Title: Equus caballus ubiquilin 4 (UBQLN4)

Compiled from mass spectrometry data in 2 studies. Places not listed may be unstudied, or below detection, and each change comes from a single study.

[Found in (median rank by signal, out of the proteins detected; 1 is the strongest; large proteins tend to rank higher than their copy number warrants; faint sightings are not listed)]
- uterine fluid — no. 240 of 360 (1 study)
- right ventricle — no. 3100 of 4600 (1 study)
- right atrium — no. 3200 of 4800 (1 study)
- left ventricle — no. 3100 of 4500 (1 study)